**Proteome of human ERα-CALUX reporter cells after 24 h in 0.1% DMSO vehicle (rows 1–429 of 4720)**

ERα-CALUX cells are a human reporter cell line engineered to express estrogen receptor α together with a luciferase gene driven by estrogen-responsive elements, so estrogenic chemicals switch on light production. They are used to screen environmental chemicals such as bisphenols, parabens and phthalates for estrogenic activity. Here the cells were exposed for 24 hours only to the DMSO solvent used to deliver test compounds, then harvested whole and analysed by label-free proteomics.

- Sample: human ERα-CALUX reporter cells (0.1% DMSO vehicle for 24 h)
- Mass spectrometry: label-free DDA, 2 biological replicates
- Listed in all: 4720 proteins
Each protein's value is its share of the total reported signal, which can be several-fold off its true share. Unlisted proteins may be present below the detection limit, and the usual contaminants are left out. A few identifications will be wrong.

Rank	Gene	Protein name	Share (%)
1	VIM	Vimentin	5.4
2	ACTG1	Actin, cytoplasmic 2	5.1
3	PLEC	Plectin	2.2
4	HSP90AB1	Heat shock protein HSP 90-beta	2
5	H4C1	Histone H4	1.8
6	ANXA2/ANXA2P2	Annexin A2	1.4
7	AHNAK	Neuroblast differentiation-associated protein AHNAK	1.4
8	FLNA	Filamin-A	1.4
9	MYH9	Myosin-9	1.2
10	TUBA1B	Tubulin alpha-1B chain	1.1
11	ENO1	Alpha-enolase	1
12	GAPDH	Glyceraldehyde-3-phosphate dehydrogenase	0.85
13	HSPA8	Heat shock cognate 71 kDa protein	0.82
14	H1-2	Histone H1.2	0.8
15	HSPA5	Endoplasmic reticulum chaperone BiP	0.8
16	PKM	Pyruvate kinase PKM	0.69
17	H2AC14/H2AC12/H2AJ/…	Histone H2A type 1-J	0.69
18	ACTC1/ACTG2/ACTA2/…	Actin, alpha cardiac muscle 1	0.68
19	H3C15/H3-3A/H3C1/…	Histone H3.2	0.65
20	TUBB4B	Tubulin beta-4B chain	0.64
21	HSPD1	60 kDa heat shock protein, mitochondrial	0.63
22	PDIA3	Protein disulfide-isomerase A3	0.57
23	YWHAZ	14-3-3 protein zeta/delta	0.57
24	H2BC4/H2BC12/H2BC14/…	Histone H2B type 1-C/E/F/G/I	0.57
25	NPM1	Nucleophosmin	0.54
26	HNRNPA2B1	Heterogeneous nuclear ribonucleoproteins A2/B1	0.53
27	LMNA	Prelamin-A/C	0.53
28	EEF1A1/EEF1A1P5	Elongation factor 1-alpha 1	0.51
29	HSP90B1	Endoplasmin	0.43
30	KRT8	Keratin, type II cytoskeletal 8	0.41
31	VCP	Transitional endoplasmic reticulum ATPase	0.4
32	SERPINH1	Serpin H1	0.38
33	SPTBN1	Spectrin beta chain, non-erythrocytic 1	0.38
34	CALR	Calreticulin	0.38
35	ALDOA	Fructose-bisphosphate aldolase A	0.36
36	TPM1	Tropomyosin alpha-1 chain	0.36
37	LDHB	L-lactate dehydrogenase B chain	0.36
38	H1-1	Histone H1.1	0.36
39	PRDX1	Peroxiredoxin-1	0.36
40	EEF2	Elongation factor 2	0.36
41	TPM3	Tropomyosin alpha-3 chain	0.35
42	HNRNPK	Heterogeneous nuclear ribonucleoprotein K	0.35
43	CLTC	Clathrin heavy chain 1	0.35
44	P4HB	Protein disulfide-isomerase	0.35
45	SPTAN1	Spectrin alpha chain, non-erythrocytic 1	0.34
46	TUBB	Tubulin beta chain	0.34
47	LDHA	L-lactate dehydrogenase A chain	0.33
48	ACTN4	Alpha-actinin-4	0.33
49	LMNB1	Lamin-B1	0.31
50	TLN1	Talin-1	0.29
51	HNRNPA1	Heterogeneous nuclear ribonucleoprotein A1	0.29
52	YWHAE	14-3-3 protein epsilon	0.29
53	HNRNPL	Heterogeneous nuclear ribonucleoprotein L	0.29
54	HNRNPC	Heterogeneous nuclear ribonucleoproteins C1/C2	0.29
55	NCL	Nucleolin	0.29
56	ACTN1	Alpha-actinin-1	0.29
57	EEF1D	Elongation factor 1-delta	0.29
58	ILF3	Interleukin enhancer-binding factor 3	0.28
59	HNRNPA3	Heterogeneous nuclear ribonucleoprotein A3	0.27
60	CSE1L	Exportin-2	0.27
61	PPIA	Peptidyl-prolyl cis-trans isomerase A	0.27
62	CCT2	T-complex protein 1 subunit beta	0.27
63	HSPB1	Heat shock protein beta-1	0.27
64	MSN	Moesin	0.27
65	HNRNPU	Heterogeneous nuclear ribonucleoprotein U	0.26
66	ANXA1	Annexin A1	0.25
67	PPIB	Peptidyl-prolyl cis-trans isomerase B	0.25
68	FLNC	Filamin-C	0.25
69	RPL7	Large ribosomal subunit protein uL30	0.24
70	KRT18	Keratin, type I cytoskeletal 18	0.24
71	CANX	Calnexin	0.23
72	ATP5F1B	ATP synthase F(1) complex subunit beta, mitochondrial	0.23
73	YWHAB	14-3-3 protein beta/alpha	0.23
74	YBX1	Y-box-binding protein 1	0.23
75	ATP5F1A	ATP synthase F(1) complex subunit alpha, mitochondrial	0.23
76	NONO	Non-POU domain-containing octamer-binding protein	0.22
77	CCT5	T-complex protein 1 subunit epsilon	0.22
78	NME2	Nucleoside diphosphate kinase B	0.22
79	SLC3A2	Amino acid transporter heavy chain SLC3A2	0.22
80	PRKDC	DNA-dependent protein kinase catalytic subunit	0.21
81	CCT8	T-complex protein 1 subunit theta	0.21
82	PGK1	Phosphoglycerate kinase 1	0.2
83	PDIA6	Protein disulfide-isomerase A6	0.2
84	SFPQ	Splicing factor, proline- and glutamine-rich	0.2
85	TPI1	Triosephosphate isomerase	0.2
86	UBA1	Ubiquitin-like modifier-activating enzyme 1	0.19
87	ACTBL2	Beta-actin-like protein 2	0.19
88	HSPA9	Stress-70 protein, mitochondrial	0.19
89	XRCC6	X-ray repair cross-complementing protein 6	0.19
90	EIF4A1	Eukaryotic initiation factor 4A-I	0.19
91	TAGLN2	Transgelin-2	0.19
92	HMGB1/HMGB1P1	High mobility group protein B1	0.19
93	FUS	RNA-binding protein FUS	0.18
94	CFL1	Cofilin-1	0.18
95	KTN1	Kinectin	0.18
96	NES	Nestin	0.18
97	RPL6	Large ribosomal subunit protein eL6	0.18
98	HSP90AA1	Heat shock protein HSP 90-alpha	0.18
99	NASP	Nuclear autoantigenic sperm protein	0.18
100	CKAP4	Cytoskeleton-associated protein 4	0.18
101	FASN	Fatty acid synthase	0.18
102	CALM3/CALM2/CALM1	Calmodulin-3	0.17
103	PARP1	Poly [ADP-ribose] polymerase 1	0.17
104	HNRNPM	Heterogeneous nuclear ribonucleoprotein M	0.17
105	EPRS1	Bifunctional glutamate/proline--tRNA ligase	0.17
106	RPS3	Small ribosomal subunit protein uS3	0.17
107	DYNC1H1	Cytoplasmic dynein 1 heavy chain 1	0.17
108	RPS4X/RPS4Y2	Small ribosomal subunit protein eS4, X isoform	0.16
109	RPS14	Small ribosomal subunit protein uS11	0.16
110	COL1A1	Collagen alpha-1(I) chain	0.16
111	KPNB1	Importin subunit beta-1	0.16
112	MATR3	Matrin-3	0.16
113	EEF1G	Elongation factor 1-gamma	0.16
114	CCT6A	T-complex protein 1 subunit zeta	0.16
115	NUMA1	Nuclear mitotic apparatus protein 1	0.16
116	CCT3	T-complex protein 1 subunit gamma	0.15
117	TCP1	T-complex protein 1 subunit alpha	0.15
118	CALD1	Caldesmon	0.15
119	HSPA4	Heat shock 70 kDa protein 4	0.15
120	CAP1	Adenylyl cyclase-associated protein 1	0.15
121	H2AZ2/H2AZ1	Histone H2A.V	0.15
122	ANXA5	Annexin A5	0.15
123	RPS8	Small ribosomal subunit protein eS8	0.15
124	YWHAQ	14-3-3 protein theta	0.15
125	RPL8	Large ribosomal subunit protein uL2	0.15
126	DHX9	ATP-dependent RNA helicase A	0.14
127	H3-7	Histone H3-7	0.14
128	LRPPRC	Leucine-rich PPR motif-containing protein, mitochondrial	0.14
129	UBC	Polyubiquitin-C	0.14
130	GSTP1	Glutathione S-transferase P	0.14
131	GANAB	Neutral alpha-glucosidase AB	0.14
132	DDX5	Probable ATP-dependent RNA helicase DDX5	0.14
133	RPL13	Large ribosomal subunit protein eL13	0.14
134	MAP4	Microtubule-associated protein 4	0.14
135	RPLP2	Large ribosomal subunit protein P2	0.14
136	CCT4	T-complex protein 1 subunit delta	0.13
137	PSMD2	26S proteasome non-ATPase regulatory subunit 2	0.13
138	EIF4G1	Eukaryotic translation initiation factor 4 gamma 1	0.13
139	MDH2	Malate dehydrogenase, mitochondrial	0.13
140	RPL10A	Large ribosomal subunit protein uL1	0.13
141	XRCC5	X-ray repair cross-complementing protein 5	0.13
142	PDIA4	Protein disulfide-isomerase A4	0.13
143	EPB41L2	Band 4.1-like protein 2	0.12
144	RBMX	RNA-binding motif protein, X chromosome	0.12
145	AHCY	Adenosylhomocysteinase	0.12
146	RPL4	Large ribosomal subunit protein uL4	0.12
147	HNRNPF	Heterogeneous nuclear ribonucleoprotein F	0.12
148	RPL17	Large ribosomal subunit protein uL22	0.12
149	DDX21	Nucleolar RNA helicase 2	0.12
150	YWHAG	14-3-3 protein gamma	0.12
151	MTHFD1	C-1-tetrahydrofolate synthase, cytoplasmic	0.12
152	PFN1	Profilin-1	0.12
153	RPL23A	Large ribosomal subunit protein uL23	0.12
154	SOD1	Superoxide dismutase [Cu-Zn]	0.12
155	IQGAP1	Ras GTPase-activating-like protein IQGAP1	0.12
156	ATP1A1	Sodium/potassium-transporting ATPase subunit alpha-1	0.12
157	HNRNPH1	Heterogeneous nuclear ribonucleoprotein H	0.12
158	KARS1	Lysine--tRNA ligase	0.11
159	MYL6	Myosin light polypeptide 6	0.11
160	SLC25A5	ADP/ATP translocase 2	0.11
161	DBN1	Drebrin	0.11
162	HYOU1	Hypoxia up-regulated protein 1	0.11
163	PRKCSH	Glucosidase 2 subunit beta	0.11
164	HSPA1B/HSPA1A	Heat shock 70 kDa protein 1B	0.11
165	RPL5	Large ribosomal subunit protein uL18	0.11
166	CLIC1	Chloride intracellular channel protein 1	0.11
167	RPS20	Small ribosomal subunit protein uS10	0.11
168	HSPE1	10 kDa heat shock protein, mitochondrial	0.11
169	PGAM1	Phosphoglycerate mutase 1	0.11
170	PABPC1	Polyadenylate-binding protein 1	0.11
171	RPL7A	Large ribosomal subunit protein eL8	0.11
172	TKT	Transketolase	0.11
173	MAP1B	Microtubule-associated protein 1B	0.1
174	HSPA6/HSPA7	Heat shock 70 kDa protein 6	0.1
175	RPS3A	Small ribosomal subunit protein eS1	0.1
176	ACO2	Aconitate hydratase, mitochondrial	0.1
177	PHGDH	D-3-phosphoglycerate dehydrogenase	0.1
178	SND1	Staphylococcal nuclease domain-containing protein 1	0.1
179	TPM2	Tropomyosin beta chain	0.1
180	MAGED2	Melanoma-associated antigen D2	0.1
181	VCL	Vinculin	0.1
182	FLNB	Filamin-B	0.1
183	G6PD	Glucose-6-phosphate 1-dehydrogenase	0.1
184	RPS18	Small ribosomal subunit protein uS13	0.1
185	PTBP1	Polypyrimidine tract-binding protein 1	0.099
186	CCT7	T-complex protein 1 subunit eta	0.099
187	VAPA	Vesicle-associated membrane protein-associated protein A	0.098
188	SYNCRIP	Heterogeneous nuclear ribonucleoprotein Q	0.098
189	PA2G4	Proliferation-associated protein 2G4	0.097
190	KHDRBS1	KH domain-containing, RNA-binding, signal transduction-associated protein 1	0.097
191	STIP1	Stress-induced-phosphoprotein 1	0.097
192	VDAC1	Non-selective voltage-gated ion channel VDAC1	0.096
193	MYL12B	Myosin regulatory light chain 12B	0.095
194	HNRNPR	Heterogeneous nuclear ribonucleoprotein R	0.095
195	EIF3A	Eukaryotic translation initiation factor 3 subunit A	0.094
196	IARS1	Isoleucine--tRNA ligase, cytoplasmic	0.094
197	SERBP1	SERPINE1 mRNA-binding protein 1	0.093
198	ITGB1	Integrin beta-1	0.093
199	SF3B1	Splicing factor 3B subunit 1	0.092
200	SFN	14-3-3 protein sigma	0.092
201	SET	Protein SET	0.091
202	HADHA	Trifunctional enzyme subunit alpha, mitochondrial	0.089
203	PCBP2	Poly(rC)-binding protein 2	0.088
204	ILF2	Interleukin enhancer-binding factor 2	0.087
205	RRBP1	Ribosome-binding protein 1	0.087
206	H1-10	Histone H1.10	0.085
207	RCN1	Reticulocalbin-1	0.085
208	RPS6	Small ribosomal subunit protein eS6	0.085
209	VDAC2	Non-selective voltage-gated ion channel VDAC2	0.085
210	ARHGDIA	Rho GDP-dissociation inhibitor 1	0.084
211	PHB2	Prohibitin-2	0.084
212	RPS15	Small ribosomal subunit protein uS19	0.083
213	EZR	Ezrin	0.083
214	RPS16	Small ribosomal subunit protein uS9	0.082
215	RPL18	Large ribosomal subunit protein eL18	0.08
216	MAPRE1	Microtubule-associated protein RP/EB family member 1	0.08
217	RPS5	Small ribosomal subunit protein uS7	0.08
218	LMNB2	Lamin-B2	0.079
219	NUDC	Nuclear migration protein nudC	0.079
220	ANXA6	Annexin	0.079
221	SF3B2	Splicing factor 3B subunit 2	0.079
222	TUFM	Elongation factor Tu, mitochondrial	0.078
223	RPLP0/RPLP0P6	Large ribosomal subunit protein uL10	0.077
224	HADHB	Trifunctional enzyme subunit beta, mitochondrial	0.077
225	APEX1	DNA repair nuclease/redox regulator APEX1	0.077
226	KIF5B	Kinesin-1 heavy chain	0.077
227	RPS2	Small ribosomal subunit protein uS5	0.076
228	CALU	Calumenin	0.076
229	SSB	Lupus La protein	0.075
230	RPL27	Large ribosomal subunit protein eL27	0.074
231	FUBP1	Far upstream element-binding protein 1	0.074
232	FKBP4	Peptidyl-prolyl cis-trans isomerase FKBP4	0.074
233	RPL10	Large ribosomal subunit protein uL16	0.073
234	CAPZA1	F-actin-capping protein subunit alpha-1	0.073
235	MKI67	Proliferation marker protein Ki-67	0.072
236	H2BC21/H2BC11/H2BC3/…	Histone H2B type 2-E	0.072
237	HNRNPD	Heterogeneous nuclear ribonucleoprotein D0	0.072
238	CYB5R3	NADH-cytochrome b5 reductase 3	0.07
239	RACK1	Small ribosomal subunit protein RACK1	0.07
240	AARS1	Alanine--tRNA ligase, cytoplasmic	0.07
241	RPN1	Dolichyl-diphosphooligosaccharide--protein glycosyltransferase subunit 1	0.07
242	GPI	Glucose-6-phosphate isomerase	0.07
243	RAN	GTP-binding nuclear protein Ran	0.069
244	DDX1	ATP-dependent RNA helicase DDX1	0.068
245	TOP2A	DNA topoisomerase 2-alpha	0.067
246	ATP5PD	ATP synthase peripheral stalk subunit d, mitochondrial	0.067
247	DARS1	Aspartate--tRNA ligase, cytoplasmic	0.067
248	YARS1	Tyrosine--tRNA ligase, cytoplasmic	0.066
249	HSPH1	Heat shock protein 105 kDa	0.066
250	RAB1B	Ras-related protein Rab-1B	0.066
251	HDLBP	Vigilin	0.066
252	TPR	Nucleoprotein TPR	0.066
253	MVP	Major vault protein	0.066
254	NAP1L1	Nucleosome assembly protein 1-like 1	0.065
255	PSMA5	Proteasome subunit alpha type-5	0.065
256	RPS19	Small ribosomal subunit protein eS19	0.064
257	GOT2	Aspartate aminotransferase, mitochondrial	0.064
258	AHNAK2	Protein AHNAK2	0.064
259	ANP32A	Acidic leucine-rich nuclear phosphoprotein 32 family member A	0.063
260	PPP2R1A	Serine/threonine-protein phosphatase 2A 65 kDa regulatory subunit A alpha isoform	0.062
261	DPYSL2	Dihydropyrimidinase-related protein 2	0.062
262	SEPTIN11	Septin-11	0.062
263	RPL19	Large ribosomal subunit protein eL19	0.061
264	PCBP1	Poly(rC)-binding protein 1	0.061
265	LGALS1	Galectin-1	0.061
266	GDI2	Rab GDP dissociation inhibitor beta	0.061
267	FEN1	Flap endonuclease 1	0.061
268	RPL15	Large ribosomal subunit protein eL15	0.061
269	CLIC4	Chloride intracellular channel protein 4	0.06
270	G3BP1	Ras GTPase-activating protein-binding protein 1	0.06
271	GSN	Gelsolin	0.06
272	RTCB	RNA-splicing ligase RtcB homolog	0.059
273	CAPRIN1	Caprin-1	0.059
274	SUB1	Activated RNA polymerase II transcriptional coactivator p15	0.059
275	PGD	6-phosphogluconate dehydrogenase, decarboxylating	0.059
276	RPS9	Small ribosomal subunit protein uS4	0.059
277	CNN3	Calponin-3	0.059
278	PYCR1	Pyrroline-5-carboxylate reductase 1, mitochondrial	0.059
279	SEPTIN9	Septin-9	0.058
280	EIF3C/EIF3CL	Eukaryotic translation initiation factor 3 subunit C	0.058
281	IMMT	MICOS complex subunit MIC60	0.058
282	TARS1	Threonine--tRNA ligase 1, cytoplasmic	0.058
283	RPL29	Large ribosomal subunit protein eL29	0.058
284	IMPDH2	Inosine-5'-monophosphate dehydrogenase 2	0.057
285	TMPO	Lamina-associated polypeptide 2, isoform alpha	0.057
286	CAVIN1	Caveolae-associated protein 1	0.057
287	ACLY	ATP-citrate synthase	0.056
288	HMGN2	Non-histone chromosomal protein HMG-17	0.056
289	PSMC4	26S proteasome regulatory subunit 6B	0.055
290	KPNA2	Importin subunit alpha-1	0.055
291	RPS7	Small ribosomal subunit protein eS7	0.055
292	UGP2	UTP--glucose-1-phosphate uridylyltransferase	0.055
293	HDGF	Hepatoma-derived growth factor	0.055
294	PSMC3	26S proteasome regulatory subunit 6A	0.055
295	SFXN1	Sideroflexin-1	0.055
296	CHD4	Chromodomain-helicase-DNA-binding protein 4	0.055
297	MYH10	Myosin-10	0.055
298	SEPTIN7	Septin-7	0.054
299	H1-0	Histone H1.0	0.054
300	ARF1/ARF3	ADP-ribosylation factor 1	0.054
301	RPSA/RPSA2	Small ribosomal subunit protein uS2	0.054
302	CS	Citrate synthase, mitochondrial	0.054
303	RPL26	Large ribosomal subunit protein uL24	0.054
304	YBX3	Y-box-binding protein 3	0.054
305	HNRNPH3	Heterogeneous nuclear ribonucleoprotein H3	0.053
306	RANBP1	Ran-specific GTPase-activating protein	0.053
307	PAICS	Bifunctional phosphoribosylaminoimidazole carboxylase/phosphoribosylaminoimidazole succinocarboxamide synthetase	0.053
308	PSMD11	26S proteasome non-ATPase regulatory subunit 11	0.053
309	SNRNP70	U1 small nuclear ribonucleoprotein 70 kDa	0.053
310	ELAVL1	ELAV-like protein 1	0.053
311	RPL3	Large ribosomal subunit protein uL3	0.053
312	TJP1	Tight junction protein 1	0.052
313	EIF5B	Eukaryotic translation initiation factor 5B	0.052
314	HNRNPDL	Heterogeneous nuclear ribonucleoprotein D-like	0.052
315	RPS13	Small ribosomal subunit protein uS15	0.052
316	GLS	Glutaminase kidney isoform, mitochondrial	0.052
317	LMAN1	Protein ERGIC-53	0.051
318	PSMC2	26S proteasome regulatory subunit 7	0.051
319	YWHAH	14-3-3 protein eta	0.051
320	DDX39B	Spliceosome RNA helicase DDX39B	0.051
321	EEF1B2	Elongation factor 1-beta	0.05
322	THRAP3	Thyroid hormone receptor-associated protein 3	0.05
323	GFPT1	Glutamine--fructose-6-phosphate aminotransferase [isomerizing] 1	0.05
324	VARS1	Valine--tRNA ligase	0.049
325	ESYT1	Extended synaptotagmin-1	0.049
326	CSDE1	Cold shock domain-containing protein E1	0.049
327	EIF4B	Eukaryotic translation initiation factor 4B	0.049
328	EIF4A3	Eukaryotic initiation factor 4A-III	0.048
329	AIMP1	Aminoacyl tRNA synthase complex-interacting multifunctional protein 1	0.048
330	HMGB2	High mobility group protein B2	0.048
331	FKBP3	Peptidyl-prolyl cis-trans isomerase FKBP3	0.048
332	TAGLN	Transgelin	0.048
333	PRDX6	Peroxiredoxin-6	0.048
334	EIF2S1	Eukaryotic translation initiation factor 2 subunit 1	0.047
335	H1-4/H1-3	Histone H1.4	0.047
336	HNRNPUL1	Heterogeneous nuclear ribonucleoprotein U-like protein 1	0.047
337	PRPF8	Pre-mRNA-processing-splicing factor 8	0.047
338	RBBP4	Histone-binding protein RBBP4	0.047
339	NACA	Nascent polypeptide-associated complex subunit alpha	0.047
340	MAGEA4	Melanoma-associated antigen 4	0.047
341	RPS12	Small ribosomal subunit protein eS12	0.047
342	PPA1	Inorganic pyrophosphatase	0.047
343	SAFB	Scaffold attachment factor B1	0.046
344	MDH1	Malate dehydrogenase, cytoplasmic	0.046
345	PSMA7	Proteasome subunit alpha type-7	0.046
346	TRIM28	Transcription intermediary factor 1-beta	0.046
347	JPT1	Jupiter microtubule associated homolog 1	0.046
348	STRAP	Serine-threonine kinase receptor-associated protein	0.046
349	SLC16A1	Monocarboxylate transporter 1	0.046
350	FN1	Fibronectin	0.046
351	ERP29	Endoplasmic reticulum resident protein 29	0.046
352	COX4I1	Cytochrome c oxidase subunit 4 isoform 1, mitochondrial	0.045
353	DPYSL3	Dihydropyrimidinase-related protein 3	0.045
354	PSMD1	26S proteasome non-ATPase regulatory subunit 1	0.045
355	DNAJA1	DnaJ homolog subfamily A member 1	0.045
356	EIF3B	Eukaryotic translation initiation factor 3 subunit B	0.045
357	MCM5	DNA replication licensing factor MCM5	0.045
358	FDXR	NADPH:adrenodoxin oxidoreductase, mitochondrial	0.044
359	UGGT1	UDP-glucose:glycoprotein glucosyltransferase 1	0.044
360	PHB1	Prohibitin 1	0.044
361	MCM3	DNA replication licensing factor MCM3	0.044
362	BCLAF1	Bcl-2-associated transcription factor 1	0.044
363	PTMA	Prothymosin alpha	0.044
364	FXR1	RNA-binding protein FXR1	0.044
365	SF3A1	Splicing factor 3A subunit 1	0.044
366	PSMC6	26S proteasome regulatory subunit 10B	0.044
367	EFTUD2	116 kDa U5 small nuclear ribonucleoprotein component	0.043
368	STOML2	Stomatin-like protein 2, mitochondrial	0.043
369	TUBB6	Tubulin beta-6 chain	0.043
370	PPM1G	Protein phosphatase 1G	0.043
371	RPS11	Small ribosomal subunit protein uS17	0.043
372	RAB11B	Ras-related protein Rab-11B	0.043
373	PSMC1	26S proteasome regulatory subunit 4	0.043
374	PLIN3	Perilipin-3	0.043
375	SRSF3	Serine/arginine-rich splicing factor 3	0.042
376	PRPF19	Pre-mRNA-processing factor 19	0.042
377	HMGA1	High mobility group protein HMG-I/HMG-Y	0.042
378	LRRC59	Leucine-rich repeat-containing protein 59	0.042
379	DNAJB11	DnaJ homolog subfamily B member 11	0.042
380	SUPT16H	FACT complex subunit SPT16	0.042
381	USP5	Ubiquitin carboxyl-terminal hydrolase 5	0.042
382	RARS1	Arginine--tRNA ligase, cytoplasmic	0.042
383	MCM6	DNA replication licensing factor MCM6	0.042
384	ALYREF	THO complex subunit 4	0.042
385	MCM7	DNA replication licensing factor MCM7	0.042
386	COPB1	Coatomer subunit beta	0.042
387	MACF1	Microtubule actin crosslinking factor 1	0.041
388	VAT1	Synaptic vesicle membrane protein VAT-1 homolog	0.041
389	SNRNP200	U5 small nuclear ribonucleoprotein 200 kDa helicase	0.041
390	HMGCS1	Hydroxymethylglutaryl-CoA synthase, cytoplasmic	0.041
391	ST13/ST13P5	Hsc70-interacting protein	0.041
392	MCM4	DNA replication licensing factor MCM4	0.041
393	STMN1	Stathmin	0.041
394	MCM2	DNA replication licensing factor MCM2	0.041
395	PALLD	Palladin	0.041
396	SEPTIN2	Septin-2	0.04
397	DCTN1	Dynactin subunit 1	0.04
398	CBX3	Chromobox protein homolog 3	0.04
399	RALY	RNA-binding protein Raly	0.04
400	RPL35	Large ribosomal subunit protein uL29	0.04
401	GLE1	mRNA export factor GLE1	0.039
402	TPT1	Translationally-controlled tumor protein	0.039
403	DHRS2	Dehydrogenase/reductase SDR family member 2, mitochondrial	0.039
404	RPS27	Small ribosomal subunit protein eS27	0.039
405	CAPZB	F-actin-capping protein subunit beta	0.039
406	P4HA2	Prolyl 4-hydroxylase subunit alpha-2	0.039
407	PNN	Pinin	0.039
408	ATIC	Bifunctional purine biosynthesis protein ATIC	0.039
409	TXNDC5	Thioredoxin domain-containing protein 5	0.039
410	RBM25	RNA-binding protein 25	0.039
411	PDLIM7	PDZ and LIM domain protein 7	0.038
412	RHOA	Transforming protein RhoA	0.038
413	HK1	Hexokinase-1	0.038
414	CDK1	Cyclin-dependent kinase 1	0.038
415	PSMA1	Proteasome subunit alpha type-1	0.038
416	ATP5PB	ATP synthase peripheral stalk subunit b, mitochondrial	0.038
417	COPA	Coatomer subunit alpha	0.038
418	ACADVL	Very long-chain specific acyl-CoA dehydrogenase, mitochondrial	0.037
419	EIF3L	Eukaryotic translation initiation factor 3 subunit L	0.037
420	RPL22	Large ribosomal subunit protein eL22	0.037
421	CTNNA1	Catenin alpha-1	0.037
422	SMC4	Structural maintenance of chromosomes protein 4	0.037
423	ENO2	Gamma-enolase	0.037
424	GARS1	Glycine--tRNA ligase	0.037
425	EIF3E	Eukaryotic translation initiation factor 3 subunit E	0.037
426	SLTM	SAFB-like transcription modulator	0.037
427	RPL31	Large ribosomal subunit protein eL31	0.036
428	BCAP31	B-cell receptor-associated protein 31	0.036
429	ATL3	Atlastin-3	0.036

Vimentin leads the list, followed by cytoplasmic actin, plectin and other cytoskeletal proteins such as filamin-A, non-muscle myosin-9 and tubulins, which fits an adherent cell line with a mesenchymal-type intermediate filament network. Core histones, glycolytic enzymes (enolase, GAPDH, pyruvate kinase, lactate dehydrogenases) and chaperones of the cytosol and endoplasmic reticulum (HSP90, HSC70, BiP, endoplasmin, protein disulfide-isomerases) make up much of the rest of the top.